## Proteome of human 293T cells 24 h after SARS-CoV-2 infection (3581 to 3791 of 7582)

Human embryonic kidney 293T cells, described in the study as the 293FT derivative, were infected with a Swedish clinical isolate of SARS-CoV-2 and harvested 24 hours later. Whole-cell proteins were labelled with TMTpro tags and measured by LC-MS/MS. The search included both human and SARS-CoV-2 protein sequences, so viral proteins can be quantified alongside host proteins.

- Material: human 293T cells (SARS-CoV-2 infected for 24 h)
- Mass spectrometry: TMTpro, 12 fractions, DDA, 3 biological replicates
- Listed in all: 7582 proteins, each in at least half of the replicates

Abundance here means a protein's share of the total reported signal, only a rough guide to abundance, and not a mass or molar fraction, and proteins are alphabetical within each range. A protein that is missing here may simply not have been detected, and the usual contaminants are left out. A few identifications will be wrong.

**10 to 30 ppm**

| gene name | protein | organism |
| --- | --- | --- |
| AAR2 | Protein AAR2 homolog | Homo sapiens |
| ABCC1 | Multidrug resistance-associated protein 1 | Homo sapiens |
| ACTR10 | Actin-related protein 10 | Homo sapiens |
| ADO | 2-aminoethanethiol dioxygenase | Homo sapiens |
| AGFG2 | Arf-GAP domain and FG repeat-containing protein 2 | Homo sapiens |
| AGTRAP | Type-1 angiotensin II receptor-associated protein | Homo sapiens |
| AIF1L | Allograft inflammatory factor 1-like | Homo sapiens |
| ANO10 | Anoctamin-10 | Homo sapiens |
| APC | Adenomatous polyposis coli protein | Homo sapiens |
| ARMC8 | Armadillo repeat-containing protein 8 | Homo sapiens |
| ARPIN | Arpin | Homo sapiens |
| ARSB | Arylsulfatase B | Homo sapiens |
| ASGR1 | Asialoglycoprotein receptor 1 | Homo sapiens |
| ATG7 | Ubiquitin-like modifier-activating enzyme ATG7 | Homo sapiens |
| ATPAF2 | ATP synthase mitochondrial F1 complex assembly factor 2 | Homo sapiens |
| B4GALT4 | Beta-1,4-galactosyltransferase 4 | Homo sapiens |
| BMI1 | Polycomb complex protein BMI-1 | Homo sapiens |
| BORCS6 | BLOC-1-related complex subunit 6 | Homo sapiens |
| BRAT1 | Integrator complex assembly factor BRAT1 | Homo sapiens |
| C1orf198 | Uncharacterized protein C1orf198 | Homo sapiens |
| C2CD5 | C2 domain-containing protein 5 | Homo sapiens |
| C2orf49 | Ashwin | Homo sapiens |
| CCDC8 | Coiled-coil domain-containing protein 8 | Homo sapiens |
| CCDC88A | Girdin | Homo sapiens |
| CCDC97 | Coiled-coil domain-containing protein 97 | Homo sapiens |
| CCNA2 | Cyclin-A2 | Homo sapiens |
| CCS | Copper chaperone for superoxide dismutase | Homo sapiens |
| CCZ1B | Vacuolar fusion protein CCZ1 homolog B | Homo sapiens |
| CDC6 | Cell division control protein 6 homolog | Homo sapiens |
| CDH1 | Cadherin-1 | Homo sapiens |
| CDK13 | Cyclin-dependent kinase 13 | Homo sapiens |
| CDK5RAP1 | Mitochondrial tRNA methylthiotransferase CDK5RAP1 | Homo sapiens |
| CHDH | Choline dehydrogenase, mitochondrial | Homo sapiens |
| CHRAC1 | Chromatin accessibility complex protein 1 | Homo sapiens |
| CNOT4 | CCR4-NOT transcription complex subunit 4 | Homo sapiens |
| CNOT9 | CCR4-NOT transcription complex subunit 9 | Homo sapiens |
| CNPY4 | Protein canopy homolog 4 | Homo sapiens |
| COG8 | Conserved oligomeric Golgi complex subunit 8 | Homo sapiens |
| COMMD3 | COMM domain-containing protein 3 | Homo sapiens |
| COX7B | Cytochrome c oxidase subunit 7B, mitochondrial | Homo sapiens |
| CTSL | Procathepsin L | Homo sapiens |
| CTSV | Cathepsin L2 | Homo sapiens |
| CYP27A1 | Sterol 26-hydroxylase, mitochondrial | Homo sapiens |
| DACH1 | Dachshund homolog 1 | Homo sapiens |
| DAGLB | Diacylglycerol lipase-beta | Homo sapiens |
| DCUN1D4 | DCN1-like protein 4 | Homo sapiens |
| DIS3L2 | DIS3-like exonuclease 2 | Homo sapiens |
| DPYSL4 | Dihydropyrimidinase-related protein 4 | Homo sapiens |
| DVL2 | Segment polarity protein dishevelled homolog DVL-2 | Homo sapiens |
| DYNC2H1 | Cytoplasmic dynein 2 heavy chain 1 | Homo sapiens |
| DYNLT1 | Dynein light chain Tctex-type 1 | Homo sapiens |
| ELOVL1 | Very long chain fatty acid elongase 1 | Homo sapiens |
| ELP4 | Elongator complex protein 4 | Homo sapiens |
| ENOPH1 | Enolase-phosphatase E1 | Homo sapiens |
| EPHX2 | Bifunctional epoxide hydrolase 2 | Homo sapiens |
| ETHE1 | Persulfide dioxygenase ETHE1, mitochondrial | Homo sapiens |
| EXD2 | Exonuclease 3'-5' domain-containing protein 2 | Homo sapiens |
| EXOG | Nuclease EXOG, mitochondrial | Homo sapiens |
| EZH2 | Histone-lysine N-methyltransferase EZH2 | Homo sapiens |
| FADS1 | Acyl-CoA (8-3)-desaturase | Homo sapiens |
| FSD1 | Fibronectin type III and SPRY domain-containing protein 1 | Homo sapiens |
| GALM | Galactose mutarotase | Homo sapiens |
| GCC1 | GRIP and coiled-coil domain-containing protein 1 | Homo sapiens |
| GNAQ | Guanine nucleotide-binding protein G(q) subunit alpha | Homo sapiens |
| GPRC5C | G-protein coupled receptor family C group 5 member C | Homo sapiens |
| GRK6 | G protein-coupled receptor kinase 6 | Homo sapiens |
| GSTA1 | Glutathione S-transferase A1 | Homo sapiens |
| GSTZ1 | Maleylacetoacetate isomerase | Homo sapiens |
| GTPBP6 | Putative GTP-binding protein 6 | Homo sapiens |
| GYS1 | Glycogen [starch] synthase, muscle | Homo sapiens |
| H3C1 | Histone H3.1 | Homo sapiens |
| HEATR5B | HEAT repeat-containing protein 5B | Homo sapiens |
| HECTD3 | E3 ubiquitin-protein ligase HECTD3 | Homo sapiens |
| HIC2 | Hypermethylated in cancer 2 protein | Homo sapiens |
| HMGN3 | High mobility group nucleosome-binding domain-containing protein 3 | Homo sapiens |
| HNF4A | Hepatocyte nuclear factor 4-alpha | Homo sapiens |
| HOOK3 | Protein Hook homolog 3 | Homo sapiens |
| HSD17B2 | 17-beta-hydroxysteroid dehydrogenase type 2 | Homo sapiens |
| HSD17B8 | (3R)-3-hydroxyacyl-CoA dehydrogenase | Homo sapiens |
| HSPA1L | Heat shock 70 kDa protein 1-like | Homo sapiens |
| IFT25 | Intraflagellar transport protein 25 homolog | Homo sapiens |
| INTS2 | Integrator complex subunit 2 | Homo sapiens |
| INTS5 | Integrator complex subunit 5 | Homo sapiens |
| IQSEC1 | IQ motif and SEC7 domain-containing protein 1 | Homo sapiens |
| IRF2BPL | Probable E3 ubiquitin-protein ligase IRF2BPL | Homo sapiens |
| ISOC2 | Isochorismatase domain-containing protein 2 | Homo sapiens |
| ITPR2 | Inositol 1,4,5-trisphosphate-gated calcium channel ITPR2 | Homo sapiens |
| KAT6A | Histone acetyltransferase KAT6A | Homo sapiens |
| KCTD15 | BTB/POZ domain-containing protein KCTD15 | Homo sapiens |
| KIF1A | Kinesin-like protein KIF1A | Homo sapiens |
| KNSTRN | Small kinetochore-associated protein | Homo sapiens |
| LAMTOR4 | Ragulator complex protein LAMTOR4 | Homo sapiens |
| LANCL1 | Glutathione S-transferase LANCL1 | Homo sapiens |
| LGALS1 | Galectin-1 | Homo sapiens |
| LGMN | Legumain | Homo sapiens |
| LSM3 | U6 snRNA-associated Sm-like protein LSm3 | Homo sapiens |
| MAP2K7 | Dual specificity mitogen-activated protein kinase kinase 7 | Homo sapiens |
| MAP7D3 | MAP7 domain-containing protein 3 | Homo sapiens |
| MAU2 | MAU2 chromatid cohesion factor homolog | Homo sapiens |
| MBOAT7 | Membrane-bound acylglycerophosphatidylinositol O-acyltransferase MBOAT7 | Homo sapiens |
| MCAM | Cell surface glycoprotein MUC18 | Homo sapiens |
| MCM10 | Protein MCM10 homolog | Homo sapiens |
| MERTK | Tyrosine-protein kinase Mer | Homo sapiens |
| MFN1 | Mitofusin-1 | Homo sapiens |
| MGAT2 | Alpha-1,6-mannosyl-glycoprotein 2-beta-N-acetylglucosaminyltransferase | Homo sapiens |
| MOSPD2 | Motile sperm domain-containing protein 2 | Homo sapiens |
| MPP7 | MAGUK p55 subfamily member 7 | Homo sapiens |
| MTERF4 | Transcription termination factor 4, mitochondrial | Homo sapiens |
| MTUS1 | Microtubule-associated tumor suppressor 1 | Homo sapiens |
| MYO5A | Unconventional myosin-Va | Homo sapiens |
| MYO9B | Unconventional myosin-IXb | Homo sapiens |
| MYOF | Myoferlin | Homo sapiens |
| NAA40 | N-alpha-acetyltransferase 40 | Homo sapiens |
| NAGLU | Alpha-N-acetylglucosaminidase | Homo sapiens |
| NCKIPSD | NCK-interacting protein with SH3 domain | Homo sapiens |
| NDUFA5 | NADH dehydrogenase [ubiquinone] 1 alpha subcomplex subunit 5 | Homo sapiens |
| NDUFAF7 | Protein arginine methyltransferase NDUFAF7, mitochondrial | Homo sapiens |
| NID1 | Nidogen-1 | Homo sapiens |
| NME2P1 | Putative nucleoside diphosphate kinase | Homo sapiens |
| NOA1 | Nitric oxide-associated protein 1 | Homo sapiens |
| NRBP1 | Nuclear receptor-binding protein | Homo sapiens |
| NUBP2 | Cytosolic Fe-S cluster assembly factor NUBP2 | Homo sapiens |
| NUDT16 | U8 snoRNA-decapping enzyme | Homo sapiens |
| NUMB | Protein numb homolog | Homo sapiens |
| OBI1 | ORC ubiquitin ligase 1 | Homo sapiens |
| OXCT1 | Succinyl-CoA:3-ketoacid coenzyme A transferase 1, mitochondrial | Homo sapiens |
| PALS1 | Protein PALS1 | Homo sapiens |
| PDXP | Chronophin | Homo sapiens |
| PEX3 | Peroxisomal biogenesis factor 3 | Homo sapiens |
| PIGU | GPI-anchor transamidase component PIGU | Homo sapiens |
| POFUT2 | GDP-fucose protein O-fucosyltransferase 2 | Homo sapiens |
| POP4 | Ribonuclease P protein subunit p29 | Homo sapiens |
| PPIP5K2 | Inositol hexakisphosphate and diphosphoinositol-pentakisphosphate kinase 2 | Homo sapiens |
| PRKRIP1 | PRKR-interacting protein 1 | Homo sapiens |
| PROS1 | Vitamin K-dependent protein S | Homo sapiens |
| PRUNE1 | Exopolyphosphatase PRUNE1 | Homo sapiens |
| PSMG3 | Proteasome assembly chaperone 3 | Homo sapiens |
| PTDSS1 | Phosphatidylserine synthase 1 | Homo sapiens |
| PTTG1IP | Pituitary tumor-transforming gene 1 protein-interacting protein | Homo sapiens |
| RAB24 | Ras-related protein Rab-24 | Homo sapiens |
| RANBP9 | Ran-binding protein 9 | Homo sapiens |
| RBM38 | RNA-binding protein 38 | Homo sapiens |
| RBM4 | RNA-binding protein 4 | Homo sapiens |
| rep | Replicase polyprotein 1ab | Severe acute respiratory syndrome coronavirus 2 |
| RFT1 | Man(5)GlcNAc(2)-PP-dolichol translocation protein RFT1 | Homo sapiens |
| RICTOR | Rapamycin-insensitive companion of mTOR | Homo sapiens |
| RNF25 | E3 ubiquitin-protein ligase RNF25 | Homo sapiens |
| ROMO1 | Reactive oxygen species modulator 1 | Homo sapiens |
| RRAGA | Ras-related GTP-binding protein A | Homo sapiens |
| RRAS2 | Ras-related protein R-Ras2 | Homo sapiens |
| RSBN1L | Lysine-specific demethylase RSBN1L | Homo sapiens |
| RSRC2 | Arginine/serine-rich coiled-coil protein 2 | Homo sapiens |
| S100A11 | Protein S100-A11 | Homo sapiens |
| SCFD2 | Sec1 family domain-containing protein 2 | Homo sapiens |
| SEPTIN6 | Septin-6 | Homo sapiens |
| SFMBT1 | Scm-like with four MBT domains protein 1 | Homo sapiens |
| SFSWAP | Splicing factor, suppressor of white-apricot homolog | Homo sapiens |
| SH3GLB1 | Endophilin-B1 | Homo sapiens |
| SH3GLB2 | Endophilin-B2 | Homo sapiens |
| SLAIN2 | SLAIN motif-containing protein 2 | Homo sapiens |
| SLC25A19 | Mitochondrial thiamine pyrophosphate carrier | Homo sapiens |
| SLC2A3 | Solute carrier family 2, facilitated glucose transporter member 3 | Homo sapiens |
| SLC33A1 | Acetyl-coenzyme A transporter 1 | Homo sapiens |
| SMG8 | Nonsense-mediated mRNA decay factor SMG8 | Homo sapiens |
| SMYD5 | Protein-lysine N-trimethyltransferase SMYD5 | Homo sapiens |
| SNF8 | Vacuolar-sorting protein SNF8 | Homo sapiens |
| SNIP1 | Smad nuclear-interacting protein 1 | Homo sapiens |
| SPIN1 | Spindlin-1 | Homo sapiens |
| SRP19 | Signal recognition particle 19 kDa protein | Homo sapiens |
| SSR3 | Translocon-associated protein subunit gamma | Homo sapiens |
| STEEP1 | STING ER exit protein | Homo sapiens |
| STK4 | Serine/threonine-protein kinase 4 | Homo sapiens |
| STRIP1 | Striatin-interacting protein 1 | Homo sapiens |
| STX3 | Syntaxin-3 | Homo sapiens |
| STXBP2 | Syntaxin-binding protein 2 | Homo sapiens |
| STXBP4 | Syntaxin-binding protein 4 | Homo sapiens |
| SUN2 | SUN domain-containing protein 2 | Homo sapiens |
| SURF2 | Surfeit locus protein 2 | Homo sapiens |
| TAOK1 | Serine/threonine-protein kinase TAO1 | Homo sapiens |
| TDP2 | Tyrosyl-DNA phosphodiesterase 2 | Homo sapiens |
| THG1L | Probable tRNA(His) guanylyltransferase | Homo sapiens |
| THUMPD3 | tRNA (guanine(6)-N(2))-methyltransferase THUMP3 | Homo sapiens |
| TIGAR | Fructose-2,6-bisphosphatase TIGAR | Homo sapiens |
| TNPO2 | Transportin-2 | Homo sapiens |
| TOP3A | DNA topoisomerase 3-alpha | Homo sapiens |
| TOR1B | Torsin-1B | Homo sapiens |
| TRMT10A | tRNA methyltransferase 10 homolog A | Homo sapiens |
| TRMT61A | tRNA (adenine(58)-N(1))-methyltransferase catalytic subunit TRMT61A | Homo sapiens |
| TSC22D3 | TSC22 domain family protein 3 | Homo sapiens |
| TSPAN3 | Tetraspanin-3 | Homo sapiens |
| TSR2 | Pre-rRNA-processing protein TSR2 homolog | Homo sapiens |
| TTC27 | Tetratricopeptide repeat protein 27 | Homo sapiens |
| UBQLN1 | Ubiquilin-1 | Homo sapiens |
| UBR1 | E3 ubiquitin-protein ligase UBR1 | Homo sapiens |
| UFSP2 | Ufm1-specific protease 2 | Homo sapiens |
| UQCC1 | Ubiquinol-cytochrome c reductase complex assembly factor 1 | Homo sapiens |
| USP8 | Ubiquitin carboxyl-terminal hydrolase 8 | Homo sapiens |
| VKORC1 | Vitamin K epoxide reductase complex subunit 1 | Homo sapiens |
| VPS16 | Vacuolar protein sorting-associated protein 16 homolog | Homo sapiens |
| VPS4A | Vacuolar protein sorting-associated protein 4A | Homo sapiens |
| VRK2 | Serine/threonine-protein kinase VRK2 | Homo sapiens |
| WASHC4 | WASH complex subunit 4 | Homo sapiens |
| WDR4 | tRNA (guanine-N(7)-)-methyltransferase non-catalytic subunit WDR4 | Homo sapiens |
| YES1 | Tyrosine-protein kinase Yes | Homo sapiens |
| ZFC3H1 | Zinc finger C3H1 domain-containing protein | Homo sapiens |
| ZFPL1 | Zinc finger protein-like 1 | Homo sapiens |
| ZHX2 | Zinc fingers and homeoboxes protein 2 | Homo sapiens |
| ZNF629 | Zinc finger protein 629 | Homo sapiens |
| ZNF644 | Zinc finger protein 644 | Homo sapiens |
| ZWILCH | Protein zwilch homolog | Homo sapiens |
| ZWINT | Outer kinetochore KNL1 complex subunit ZWINT | Homo sapiens |